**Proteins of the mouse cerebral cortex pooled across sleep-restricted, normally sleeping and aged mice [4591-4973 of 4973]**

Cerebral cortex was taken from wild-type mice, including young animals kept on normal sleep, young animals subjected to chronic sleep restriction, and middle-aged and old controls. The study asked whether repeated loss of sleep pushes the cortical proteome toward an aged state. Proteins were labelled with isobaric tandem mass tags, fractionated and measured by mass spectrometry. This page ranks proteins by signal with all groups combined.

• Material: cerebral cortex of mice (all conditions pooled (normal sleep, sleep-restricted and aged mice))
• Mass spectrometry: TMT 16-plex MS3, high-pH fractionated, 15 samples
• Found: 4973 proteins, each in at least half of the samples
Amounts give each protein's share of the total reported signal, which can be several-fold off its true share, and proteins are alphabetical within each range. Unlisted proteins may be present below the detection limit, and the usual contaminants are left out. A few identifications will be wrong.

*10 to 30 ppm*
• Aladin (Aaas)
• Serine/threonine-protein kinase LMTK1 (Aatk)
• Activin receptor type-1 (Acvr1)
• Adenylate cyclase type 6 (Adcy6)
• Activity-dependent neuroprotector homeobox protein (Adnp)
• Protein argonaute-3 (Ago3)
• Chitobiosyldiphosphodolichol beta-mannosyltransferase (Alg1)
• Angiomotin (Amot)
• Amyloid beta A4 precursor protein-binding family B member 1-interacting protein (Apbb1ip)
• Arginine and glutamate-rich protein 1 (Arglu1)
• Rho guanine nucleotide exchange factor 6 (Arhgef6)
• AT-rich interactive domain-containing protein 1A (Arid1a)
• ATP synthase mitochondrial F1 complex assembly factor 2 (Atpaf2)
• Branched-chain alpha-ketoacid dehydrogenase kinase (Bckdk)
• Protein bicaudal D homolog 1 (Bicd1)
• BMP/retinoic acid-inducible neural-specific protein 3 (Brinp3)
• Calpain-7 (Capn7)
• Calsequestrin-2 (Casq2)
• Coiled-coil domain-containing protein 25 (Ccdc25)
• Coiled-coil domain-containing protein 91 (Ccdc91)
• Cyclin-dependent kinase 11B (Cdk11b)
• Cyclin-dependent kinase 9 (Cdk9)
• Cilia- and flagella-associated protein 418 (Cfap418)
• N-chimaerin (Chn1)
• H(+)/Cl(-) exchange transporter 4 (Clcn4)
• Collagen alpha-2(IV) chain (Col4a2)
• Collagen alpha-1(VI) chain (Col6a1)
• Copine-9 (Cpne9)
• Cleavage and polyadenylation specificity factor subunit 2 (Cpsf2)
• Casein kinase I isoform delta (Csnk1d)
• RNA polymerase-associated protein CTR9 homolog (Ctr9)
• Cullin-9 (Cul9)
• DDB1- and CUL4-associated factor 5 (Dcaf5)
• Netrin receptor DCC (Dcc)
• Nucleolar RNA helicase 2 (Ddx21)
• DENN domain-containing protein 4C (Dennd4c)
• Dynein axonemal light chain 4 (Dnal4)
• Zinc finger protein neuro-d4 (Dpf1)
• 2-(3-amino-3-carboxypropyl)histidine synthase subunit 2 (Dph2)
• D-aminoacyl-tRNA deacylase 2 (Dtd2)
• Cytoplasmic dynein 2 intermediate chain 2 (Dync2i2)
• ELMO domain-containing protein 2 (Elmod2)
• Ectonucleotide pyrophosphatase/phosphodiesterase family member 5 (Enpp5)
• Ephrin type-A receptor 5 (Epha5)
• Ephrin type-A receptor 6 (Epha6)
• Ephrin type-B receptor 1 (Ephb1)
• General transcription and DNA repair factor IIH helicase subunit XPD (Ercc2)
• Prothrombin (F2)
• Failed axon connections homolog (Faxc)
• F-box only protein 42 (Fbxo42)
• Fermitin family homolog 3 (Fermt3)
• Pre-mRNA 3'-end-processing factor FIP1 (Fip1l1)
• FLYWCH-type zinc finger-containing protein 1 (Flywch1)
• FAD-dependent oxidoreductase domain-containing protein 1 (Foxred1)
• FERM domain-containing protein 8 (Frmd8)
• Frizzled-2 (Fzd2)
• GRB2-associated-binding protein 1 (Gab1)
• Large ribosomal subunit protein mL64 (Gadd45gip1)
• Galactocerebrosidase (Galc)
• UDP-glucose 4-epimerase (Gale)
• N-acetylgalactosamine kinase (Galk2)
• Guided entry of tail-anchored proteins factor 1 (Get1)
• Glucocorticoid-induced transcript 1 protein (Glcci1)
• Glutaredoxin-2, mitochondrial (Glrx2)
• Guanine nucleotide-binding protein-like 3-like protein (Gnl3l)
• G-patch domain and KOW motifs-containing protein (Gpkow)
• G-protein coupled receptor-associated sorting protein 1 (Gprasp1)
• Glutamate receptor interacting protein 2 (Grip2)
• H-2 class I histocompatibility antigen, Q10 alpha chain (H2-Q10/H2-Q8/H2-Q7/…)
• Intracellular hyaluronan-binding protein 4 (Habp4)
• 5'-deoxynucleotidase HDDC2 (Hddc2)
• Haloacid dehalogenase-like hydrolase domain-containing 5 (Hdhd5)
• Methyltransferase HEMK2 (Hemk2)
• Iron-sulfur cluster co-chaperone protein HscB (Hscb)
• Islet cell autoantigen 1-like protein (Ica1l)
• Immunoglobulin superfamily DCC subclass member 4 (Igdcc4)
• Inosine-5'-monophosphate dehydrogenase 1 (Impdh1)
• Inter-alpha-trypsin inhibitor heavy chain H1 (Itih1)
• Inter-alpha-trypsin inhibitor heavy chain H5 (Itih5)
• Kazrin (Kazn)
• Potassium voltage-gated channel subfamily B member 2 (Kcnb2)
• BTB/POZ domain-containing protein KCTD21 (Kctd21)
• Dyslexia-associated protein KIAA0319-like protein (Kiaa0319l)
• Laminin subunit alpha-2 (Lama2)
• Lysosome-associated membrane glycoprotein 5 (Lamp5)
• Leucine-rich repeat LGI family member 4 (Lgi4)
• LIM domain kinase 1 (Limk1)
• Lysophosphatidylcholine acyltransferase 2 (Lpcat2)
• Leucine-rich repeat and fibronectin type-III domain-containing protein 5 (Lrfn5)
• Leucine-rich repeat-containing protein 58 (Lrrc58)
• Tyrosine-protein kinase Lyn (Lyn)
• Mitotic spindle assembly checkpoint protein MAD1 (Mad1l1)
• Alpha-mannosidase 2x (Man2a2)
• Mitogen-activated protein kinase kinase kinase 10 (Map3k10/Map3k9)
• Mitogen-activated protein kinase kinase kinase 4 (Map3k4)
• Multiple epidermal growth factor-like domains protein 9 (Megf9)
• E3 ubiquitin-protein ligase MIB1 (Mib1)
• MICAL-like protein 1 (Micall1)
• Large ribosomal subunit protein mL45 (Mrpl45)
• Large ribosomal subunit protein mL55 (Mrpl55)
• 5-taurinomethyluridine-[tRNA] synthase subunit MTO1, mitochondrial (Mto1)
• Methionine synthase (Mtr)
• Mitochondrial ubiquitin ligase activator of NFKB 1 (Mul1)
• Mevalonate kinase (Mvk)
• N-acylethanolamine-hydrolyzing acid amidase (Naaa)
• Probable N-acetyltransferase 14 (Nat14)
• Nucleoporin NDC1 (Ndc1)
• Arginine-hydroxylase NDUFAF5, mitochondrial (Ndufaf5)
• Negative elongation factor A (Nelfa)
• Neuropilin and tolloid-like protein 2 (Neto2)
• Merlin (Nf2)
• NF-kappa-B-repressing factor (Nkrf)
• Notchless protein homolog 1 (Nle1)
• RNA-binding protein Nova-1 (Nova1)
• NPC intracellular cholesterol transporter 2 (Npc2)
• NAD(P)H dehydrogenase [quinone] 1 (Nqo1)
• Nuclear speckle splicing regulatory protein 1 (Nsrp1)
• N-terminal Xaa-Pro-Lys N-methyltransferase 1 (Ntmt1)
• 8-oxo-dGDP phosphatase NUDT18 (Nudt18)
• Nuclear pore complex protein Nup160 (Nup160)
• Nucleoporin p58/p45 (Nup58)
• Nuclear pore complex protein Nup88 (Nup88)
• Occludin (Ocln)
• Protein OS-9 (Os9)
• Oxidoreductase NAD-binding domain-containing protein 1 (Oxnad1)
• Polyadenylate-binding protein 2 (Pabpn1)
• Phosphofurin acidic cluster sorting protein 2 (Pacs2)
• Peroxisomal N(1)-acetyl-spermine/spermidine oxidase (Paox)
• Alpha-parvin (Parva)
• Protein-L-isoaspartate O-methyltransferase domain-containing protein 1 (Pcmtd1)
• 2',5'-phosphodiesterase 12 (Pde12)
• PDZ and LIM domain protein 4 (Pdlim4)
• Peroxisomal membrane protein 11B (Pex11b)
• PHD finger-like domain-containing protein 5A (Phf5a)
• Phosphatidylinositol 4,5-bisphosphate 3-kinase catalytic subunit alpha isoform (Pik3ca)
• 85/88 kDa calcium-independent phospholipase A2 (Pla2g6)
• Tissue-type plasminogen activator (Plat)
• Pleckstrin homology domain-containing family M member 2 (Plekhm2)
• Bifunctional polynucleotide phosphatase/kinase (Pnkp)
• DNA-directed RNA polymerase II subunit RPB3 (Polr2c)
• Phosphopantothenoylcysteine decarboxylase (Ppcdc)
• Protein phosphatase Mn(2+)-dependent 1K (Ppm1k)
• Inactive tyrosine-protein kinase PRAG1 (Prag1)
• Protein PRRC2B (Prrc2b)
• Presenilin-1 (Psen1)
• Phosphatidylserine synthase 2 (Ptdss2)
• Partner of Y14 and mago (Pym1)
• Transcriptional regulator QRICH1 (Qrich1)
• Ribonucleoprotein PTB-binding 1 (Raver1)
• RNA-binding protein 12 (Rbm12)
• Putative RNA-binding protein 15B (Rbm15b)
• REST corepressor 3 (Rcor3/Rcor1)
• Transcription factor RFX3 (Rfx3)
• Regulator of G-protein signaling 10 (Rgs10)
• Regulator of G-protein signaling 9 (Rgs9)
• E3 ubiquitin-protein ligase RNF34 (Rnf34)
• E3 ubiquitin-protein ligase BRE1B (Rnf40)
• Large ribosomal subunit protein eL28 (Rpl28)
• Ribonuclease P protein subunit p30 (Rpp30)
• Regulation of nuclear pre-mRNA domain-containing protein 1A (Rprd1a)
• Sterile alpha motif domain-containing protein 14 (Samd14)
• SANT and BTB domain regulator of class switch recombination (Sanbr)
• Store-operated calcium entry-associated regulatory factor (Saraf)
• DNA-binding protein SATB2 (Satb2/Satb1)
• S phase cyclin A-associated protein in the ER (Scaper)
• Protein scribble homolog (Scrib)
• Syntenin-1 (Sdcbp)
• SEC14-like protein 1 (Sec14l1)
• Protein SERAC1 (Serac1)
• Sphingosine-1-phosphate lyase 1 (Sgpl1)
• Sigma non-opioid intracellular receptor 1 (Sigmar1)
• Electrogenic aspartate/glutamate antiporter SLC25A13, mitochondrial (Slc25a13)
• Brain mitochondrial carrier protein 1 (Slc25a14/Slc25a30)
• Solute carrier family 25 member 36 (Slc25a36/Slc25a33)
• Mothers against decapentaplegic homolog 3 (Smad3)
• Mothers against decapentaplegic homolog 4 (Smad4)
• SWI/SNF-related matrix-associated actin-dependent regulator of chromatin subfamily D member 3 (Smarcd3)
• Nonsense-mediated mRNA decay factor SMG5 (Smg5)
• Sphingomyelin phosphodiesterase 2 (Smpd2)
• Sorting nexin-18 (Snx18)
• Sorting nexin-19 (Snx19)
• Sperm-associated antigen 1 (Spag1)
• Cohesin subunit SA-2 (Stag2/Stag1)
• Serine/threonine-protein kinase 16 (Stk16)
• Stomatin (Stom)
• Switch-associated protein 70 (Swap70)
• Syntabulin (Sybu)
• TAF15 RNA polymerase II, TATA box binding protein (TBP)-associated factor (Taf15)
• THO complex subunit 1 (Thoc1)
• Mitochondrial import inner membrane translocase subunit Tim8 A (Timm8a1/Timm8a2)
• Thymidine kinase 2, mitochondrial (Tk2)
• Talin rod domain-containing protein 1 (Tlnrd1)
• Tomoregulin-1 (Tmeff1)
• Transmembrane protein 198 (Tmem198)
• Transmembrane protein 222 (Tmem222)
• Transformer-2 protein homolog beta (Tra2b)
• TP53-regulated inhibitor of apoptosis 1 (Triap1)
• Transformation/transcription domain-associated protein (Trrap)
• Tetraspanin-13 (Tspan13)
• Tubulin polyglutamylase TTLL7 (Ttll7)
• Dolichyl-diphosphooligosaccharide--protein glycosyltransferase subunit TUSC3 (Tusc3)
• Ubiquitin-associated domain-containing protein 2 (Ubac2)
• UBX domain-containing protein 7 (Ubxn7)
• Ubiquitin-fold modifier-conjugating enzyme 1 (Ufc1)
• Ubiquitin carboxyl-terminal hydrolase 33 (Usp33)
• Vesicle-associated membrane protein 4 (Vamp4)
• Tryptophan--tRNA ligase, mitochondrial (Wars2)
• pre-mRNA 3' end processing protein WDR33 (Wdr33)
• tRNA (34-2'-O)-methyltransferase regulator WDR6 (Wdr6)
• Exportin-4 (Xpo4)
• Protein YIPF5 (Yipf5)
• Palmitoyltransferase ZDHHC17 (Zdhhc17)
• Zinc finger MYM-type protein 3 (Zmym3)
• E3 ubiquitin-protein ligase ZNRF2 (Znrf2/Znrf1)

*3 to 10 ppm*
• RIKEN cDNA 2410002F23 gene (2410002F23Rik)
• Alanine--tRNA ligase, mitochondrial (Aars2)
• ATP-binding cassette sub-family A member 9 (Abca9/Abca6)
• Alpha/beta hydrolase domain-containing protein 17A (Abhd17a)
• ADP-dependent glucokinase (Adpgk)
• AF4/FMR2 family member 4 (Aff4)
• Anaphase-promoting complex subunit 5 (Anapc5)
• Arf-GAP with Rho-GAP domain, ANK repeat and PH domain-containing protein 1 (Arap1)
• Activity-regulated cytoskeleton-associated protein (Arc)
• ADP-ribosylation factor-like protein 2 (Arl2)
• Cyclic AMP-dependent transcription factor ATF-2 (Atf2)
• Autophagy-related protein 101 (Atg101)
• V-type proton ATPase subunit G 1 (Atp6v1g1)
• Probable phospholipid-transporting ATPase IIB (Atp9b)
• Beta-1,3-galactosyltransferase 6 (B3galt6)
• Carbonic anhydrase-related protein (Ca8)
• CDK5 and ABL1 enzyme substrate 1 (Cables1)
• Capping protein, Arp2/3 and myosin-I linker protein 3 (Carmil3)
• Cyclin-T2 (Ccnt2)
• CD99 antigen-like protein 2 (Cd99l2)
• Cadherin-8 (Cdh8)
• Cyclin-dependent kinase 13 (Cdk13)
• Lipid scramblase CLPTM1L (Clptm1l)
• Conserved oligomeric Golgi complex subunit 1 (Cog1)
• Cleavage and polyadenylation specificity factor subunit 3 (Cpsf3)
• Cleavage stimulation factor subunit 2 tau variant (Cstf2t)
• Dipeptidyl peptidase 1 (Ctsc)
• Cytoplasmic tRNA 2-thiolation protein 2 (Ctu2)
• Cytochrome P450 2S1 (Cyp2s1)
• Dapper homolog 3 (Dact3)
• DDB1- and CUL4-associated factor 6 (Dcaf6)
• Neuronal migration protein doublecortin (Dcx)
• Dehydrogenase/reductase SDR family member 13 (Dhrs13)
• Exosome complex exonuclease RRP44 (Dis3)
• Disks large homolog 5 (Dlg5)
• DNA (cytosine-5)-methyltransferase 1 (Dnmt1)
• Dipeptidyl peptidase 2 (Dpp7)
• Dymeclin (Dym)
• Endothelial cell-selective adhesion molecule (Esam)
• Exosome complex component CSL4 (Exosc1)
• Exosome complex component RRP45 (Exosc9)
• Glycosaminoglycan xylosylkinase (Fam20b)
• Protein FAM219A (Fam219a)
• Protein FAM76A (Fam76a)
• Protein FAM98A (Fam98a)
• Phenylalanine--tRNA ligase, mitochondrial (Fars2)
• FHF complex subunit HOOK-interacting protein 2B (Fhip2b)
• FK506-binding protein-like (Fkbpl)
• Fibronectin type-III domain-containing protein 3A (Fndc3a)
• Folliculin-interacting protein 1 (Fnip1)
• Guanidinoacetate N-methyltransferase (Gamt)
• Gigaxonin (Gan)
• Glycine amidinotransferase, mitochondrial (Gatm)
• Growth factor receptor-bound protein 10 (Grb10)
• Metabotropic glutamate receptor 4 (Grm4)
• General transcription factor IIE subunit 1 (Gtf2e1)
• Potassium/sodium hyperpolarization-activated cyclic nucleotide-gated channel 3 (Hcn3)
• Haloacid dehalogenase-like hydrolase domain-containing protein 3 (Hdhd3)
• Hephaestin (Heph)
• Hemicentin-1 (Hmcn1)
• Integrin beta-3 (Itgb3)
• Integrin beta-5 (Itgb5)
• Kinase (Itpkb)
• Voltage-gated potassium channel KCNC1 (Kcnc1)
• Voltage-gated inwardly rectifying potassium channel KCNH7 (Kcnh7/Kcnh2)
• KH domain-containing, RNA-binding, signal transduction-associated protein 3 (Khdrbs3)
• Kinesin-like protein KIF21B (Kif21b)
• Kinesin-like protein KIFC2 (Kifc2)
• Kelch-like protein 9 (Klhl9/Klhl13)
• LanC-like protein 3 (Lancl3)
• Lipid droplet-associated hydrolase (Ldah)
• LON peptidase N-terminal domain and ring finger 2 (Lonrf2)
• Leucine-rich repeat and fibronectin type-III domain-containing protein 2 (Lrfn2)
• Leucine-rich repeat-containing protein 14 (Lrrc14)
• Protein LSM14 homolog B (Lsm14b)
• Lysosomal alpha-mannosidase (Man2b1)
• Microtubule-associated serine/threonine-protein kinase 4 (Mast4)
• Matrilin-4 (Matn4)
• Methyl-CpG-binding domain protein 3 (Mbd3)
• MAM domain-containing glycosylphosphatidylinositol anchor protein 1 (Mdga1)
• MTOR-associated protein MEAK7 (Meak7)
• Probable E3 ubiquitin-protein ligase MID2 (Mid2)
• E3 ubiquitin-protein ligase makorin-2 (Mkrn2)
• Vacuolar fusion protein MON1 homolog B (Mon1b)
• MORN repeat-containing protein 4 (Morn4)
• Maestro heat-like repeat-containing protein family member 1 (Mroh1)
• Large ribosomal subunit protein uL4m (Mrpl4)
• Large ribosomal subunit protein mL62 (Mrpl58)
• Metastasis-associated protein MTA3 (Mta3)
• Phosphatidylinositol-3,5-bisphosphate 3-phosphatase MTMR3 (Mtmr3)
• Unconventional myosin-IXa (Myo9a)
• Nucleus accumbens-associated protein 2 (Nacc2/Nacc1)
• Nuclear receptor corepressor 2 (Ncor2)
• Peptide-N(4)-(N-acetyl-beta-glucosaminyl)asparagine amidase (Ngly1)
• Nucleobindin-2 (Nucb2)
• Nuclear pore complex protein Nup85 (Nup85)
• Oxysterol-binding protein-related protein 11 (Osbpl11)
• Transmembrane prolyl 4-hydroxylase (P4htm)
• mRNA (2'-O-methyladenosine-N(6)-)-methyltransferase (Pcif1)
• Pecanex-like protein 3 (Pcnx3)
• Neuroendocrine convertase 1 (Pcsk1)
• Sister chromatid cohesion protein PDS5 homolog A (Pds5a)
• PDZ domain-containing protein 2 (Pdzd2)
• E3 ubiquitin-protein ligase pellino homolog 1 (Peli1/Peli3)
• Protein pelota homolog (Pelo)
• Proline-, glutamic acid- and leucine-rich protein 1 (Pelp1)
• PHD finger protein 14 (Phf14)
• Pleckstrin homology-like domain family A member 3 (Phlda3)
• GPI-anchor transamidase (Pigk)
• Phosphatidylinositol 4-phosphate 3-kinase C2 domain-containing subunit alpha (Pik3c2a)
• Pleckstrin homology domain-containing family A member 1 (Plekha1)
• Pleckstrin homology domain-containing family G member 5 (Plekhg5)
• Phospholipid transfer protein (Pltp)
• Protein PML (Pml)
• DNA-directed RNA polymerase II subunit RPB2 (Polr2b)
• Nuclear envelope pore membrane protein POM 121 (Pom121)
• Protein phosphatase 1 regulatory inhibitor subunit 16B (Ppp1r16b)
• Protein arginine N-methyltransferase 9 (Prmt9)
• Tyrosine-protein phosphatase non-receptor type 3 (Ptpn3)
• Ran-binding protein 10 (Ranbp10)
• Ras-interacting protein 1 (Rasip1)
• E3 ubiquitin-protein ligase RBBP6 (Rbbp6)
• RNA-binding protein 12B-B (Rbm12b2/Rbm12b1)
• Raftlin (Rftn1)
• Antiviral innate immune response receptor RIG-I (Rigi)
• RING finger protein 112 (Rnf112)
• E3 ubiquitin-protein ligase RNF170 (Rnf170)
• E3 ubiquitin-protein ligase RNF25 (Rnf25)
• Roundabout homolog 1 (Robo1)
• Replication protein A 14 kDa subunit (Rpa3)
• Ras-related protein R-Ras (Rras)
• RING finger and SPRY domain-containing protein 1 (Rspry1)
• Rotatin (Rttn)
• Semaphorin-4B (Sema4b)
• Serpin B8 (Serpinb8)
• Histone-lysine N-methyltransferase SETD1A (Setd1a)
• Epsilon-sarcoglycan (Sgce)
• Small G protein signaling modulator 3 (Sgsm3)
• SH3 and PX domain-containing protein 2A (Sh3pxd2a)
• Sharpin (Sharpin)
• Sedoheptulokinase (Shpk)
• Acetyl-coenzyme A transporter 1 (Slc33a1)
• High affinity choline transporter 1 (Slc5a7)
• SWI/SNF-related matrix-associated actin-dependent regulator of chromatin subfamily A-like protein 1 (Smarcal1)
• Sphingomyelin phosphodiesterase (Smpd1)
• Histone-lysine N-methyltransferase SMYD3 (Smyd3)
• Synaptosomal-associated protein 23 (Snap23)
• Sprouty-related, EVH1 domain-containing protein 3 (Spred3)
• Protein sprouty homolog 2 (Spry2)
• Serine/arginine-rich splicing factor 6 (Srsf6)
• SH3 and cysteine-rich domain-containing protein 2 (Stac2)
• General receptor for phosphoinositides 1-associated scaffold protein (Tamalin)
• Complex I assembly factor TIMMDC1, mitochondrial (Timmdc1)
• Transmembrane protein 201 (Tmem201)
• tRNA methyltransferase 10 homolog C (Trmt10c)
• Mitochondrial tRNA-specific 2-thiouridylase 1 (Trmu)
• Tetraspanin-15 (Tspan15)
• Putative E3 ubiquitin-protein ligase UBR7 (Ubr7)
• Ubiquitin carboxyl-terminal hydrolase 54 (Usp54)
• WD repeat domain 17 (Wdr17)
• Exportin-6 (Xpo6)
• Zinc finger CCCH domain-containing protein 4 (Zc3h4)
• Zinc finger CCHC domain-containing protein 18 (Zcchc18)
• Zinc finger protein-like 1 (Zfpl1)
• DBIRD complex subunit ZNF326 (Znf326)

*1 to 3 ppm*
• Voltage-dependent L-type calcium channel subunit beta-2 (Cacnb2)
• E3 ubiquitin-protein ligase CBL-B (Cblb)
• AP-4 complex accessory subunit RUSC2 (Rusc2)

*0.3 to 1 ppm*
• Ribosomal protein S6 kinase beta-1 (Rps6kb1)